Rattus norvegicus Coagulation factor XIII B chain (F13b)

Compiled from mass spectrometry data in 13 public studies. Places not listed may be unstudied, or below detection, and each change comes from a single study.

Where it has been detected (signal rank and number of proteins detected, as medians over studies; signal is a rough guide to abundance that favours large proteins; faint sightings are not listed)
• blood serum — #96 of 660 (2 studies, 37 to 160)
• blood plasma — #120 of 230 (3 studies, 110 to 140)
• cerebrospinal fluid — #320 of 990 (1 study)
• INS-1 cells — #2700 of 5000 (1 study)
• liver — #3000 of 5900 (2 studies, 1300 to 4700)
• heart — #3200 of 6500 (2 studies, 3200 to 3300)
• left atrium — #3100 of 5600 (1 study)
• right atrium — #3200 of 5700 (1 study)
• right ventricle — #3400 of 5300 (1 study)
• left ventricle — #3500 of 5400 (1 study)
• neurointermediate lobe of pituitary — #4600 of 7400 (2 studies, 4300 to 4800)

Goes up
• 3 h after oleic acid vs before treatment, in lung tissue of rats: 3.4x (n=3)
• 6 h after oleic acid vs before treatment, in lung tissue of rats: 3x (n=3)
• 24 h after oleic acid vs before treatment, in lung tissue of rats: 1.7x (n=3)

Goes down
• Walker 256 tumour-bearing vs healthy control, both sedentary, in blood serum of adult rats: 3.1x (n=5)
• trained Walker 256 tumour-bearing vs healthy sedentary control, in blood serum of adult rats: 3.6x (n=5)